CLDN12 Claudin-12 in Homo sapiens [P56749]

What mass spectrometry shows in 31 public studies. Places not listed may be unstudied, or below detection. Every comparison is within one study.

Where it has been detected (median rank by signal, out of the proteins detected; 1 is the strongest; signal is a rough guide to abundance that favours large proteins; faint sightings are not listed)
2-cell embryo	rank 820 of 6100 (1 study)
blastocyst	rank 870 of 5800 (1 study)
COR-L24 cells	rank 3600 of 8500 (1 study)
HT-29 cells	rank 4100 of 9400 (2 studies, 3100 to 5100)
induced pluripotent stem cells	rank 4000 of 7900 (2 studies, 2800 to 5200)
Huh7 cells	rank 4600 of 8600 (2 studies, 3900 to 5300)
colorectal tumor	rank 5000 of 10000 (1 study)
SW1463 cells	rank 4800 of 8600 (1 study)
germinal vesicle oocytes	rank 4000 of 6000 (1 study)
prefrontal cortex	rank 5800 of 8500 (1 study)
MIA PaCa-2 cells	rank 6000 of 8600 (1 study)

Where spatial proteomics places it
plasma membrane	U2OS cells, HEK293 cells

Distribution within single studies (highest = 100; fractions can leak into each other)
HCC70 cells 100, HCC1954 cells 82, BT-549 cells 78, LCC2 cells 65, down to MCF7 cells 56
SUM149PT cells 100, HCC1419 cells 54, T47D cells 54, HCC1143 cells 54, down to MDA-MB-157 cells 41
RPMI-8402 cells 100, CCRF-SB cells 83, MHH-CALL-2 cells 83, TANOUE cells 77, down to KOPN-8 cells 26
COR-L24 cells 100, SU.86.86 cells 16, KYSE-270 cells 8, TT cells 3
fractions of MDA-MB-231 cells: small extracellular vesicles 100, blebbisomes 27, large extracellular vesicles 10, motile vesicles 9

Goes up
chronic heat stress 39 °C for 4 days vs 37 °C, Hsp90β knockout [human HEK293T cells]: 12x (n=3)
Torin2 (24 h) vs DMSO [human HMC3 microglial cells]: 4.8x (n=3)
1 mM FAC vs untreated [human Huh7 hepatoma cells]: 1.6x (n=4)
10 mM FAC vs untreated [human Huh7 hepatoma cells]: 2.5x (n=4)
1 mM FAC with copper vs untreated [human Huh7 hepatoma cells]: 1.6x (n=4)
10 mM FAC with copper vs untreated [human Huh7 hepatoma cells]: 2.4x (n=4)
10 nM R1881 vs ethanol vehicle [human LNCaP cells grown in charcoal-stripped serum medium]: 1.8x (n=3)
PLXNB2 siRNA knockdown vs control siRNA, both as clusters [human MDA-MB-231 breast cancer cells]: 1.6x (n=3)
signet ring carcinoma cells vs non-cancerous epithelial cells [laser-microdissected cells from formalin-fixed prostate tissue of a patient with signet ring cell carcinoma]: 3.5x (n=3)
EL133 vs DMSO [human U2OS cells]: 1.7x (n=4)
100 mM ethanol for 48 h vs untreated [human VL-17A cells (HepG2 derivative overexpressing alcohol dehydrogenase and CYP2E1)]: 3.3x (n=5)

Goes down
day 3 of neuronal differentiation vs undifferentiated iPSCs [human KOLF2.1J iPSCs differentiated into neurons in culture]: 2.6x (n=5)
day 7 of neuronal differentiation vs undifferentiated iPSCs [human KOLF2.1J iPSCs differentiated into neurons in culture]: 2.2x (n=5)
day 10 of neuronal differentiation vs undifferentiated iPSCs [human KOLF2.1J iPSCs differentiated into neurons in culture]: 2.6x (n=5)
day 14 of neuronal differentiation vs undifferentiated iPSCs [human KOLF2.1J iPSCs differentiated into neurons in culture]: 2.8x (n=5); this study has 2 more such comparisons
TBXT-inhibiting DARPin D4 vs control DARPin E3_5, both with non-targeting sgRNA [human UM-Chor1 chordoma cells expressing Cas9]: 1.7x (n=3)

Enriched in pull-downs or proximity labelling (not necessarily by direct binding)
biotinylated glycoproteins vs non-biotinylated background, parental cells [cell surface of human 293T cells]: quantified only in PAR surface (n=4)
biotinylated glycoproteins vs non-biotinylated background, TECPR2 mutant cells [cell surface of human 293T cells]: quantified only in MUT surface (n=4)
with hydroxylamine vs without hydroxylamine [acyl-biotin exchange pull-downs from human HEK293T cells]: quantified only in with hydroxylamine (n=2)
claudin 12 pull-down vs GFP alone [anti-GFP pull-downs from MDCK-C7 cells expressing tagged human claudins or GFP]: quantified only in Claudin 12 (n=4)
surface-biotinylated capture vs control capture, normoxia [streptavidin pull-downs from human U87MG glioma cells]: quantified only in Surface normoxia (n=3)
endocytosed biotinylated capture vs control capture, normoxia [streptavidin pull-downs from human U87MG glioma cells]: quantified only in Endocytosed normoxia (n=3)
endocytosed biotinylated capture vs control capture, hypoxia [streptavidin pull-downs from human U87MG glioma cells]: quantified only in Endocytosed hypoxia (n=3)

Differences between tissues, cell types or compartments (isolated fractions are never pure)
MoVes vs small EVs [extracellular vesicles from human MDA-MB-231 breast cancer cells]: 10x lower (n=3)
nucleus vs cytosol [human neural stem cells]: 2.3x higher (n=4)

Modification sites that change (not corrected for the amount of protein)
S228 phosphorylation (P56749): 10% serum (10 min) vs untreated [human DLD-1 cells]: 1.7x lower (n=4)
S228 phosphorylation (P56749): 10% serum (10 min) vs untreated [human ML-1 cells]: 3.5x lower (n=4)
S231 phosphorylation (P56749): cisplatin for 24 h vs untreated, V5-CT45 cells [human OVCAR5 ovarian cancer cells]: quantified only in CT45 cisplatin 24h (n=4)
S231 phosphorylation (P56749): 4 days vs 0 min of differentiation [human pluripotent stem cells differentiating into cerebral organoids]: 2.1x higher (n=4)
S231 phosphorylation (P56749): 8 days vs 0 min of differentiation [human pluripotent stem cells differentiating into cerebral organoids]: 1.8x higher (n=4)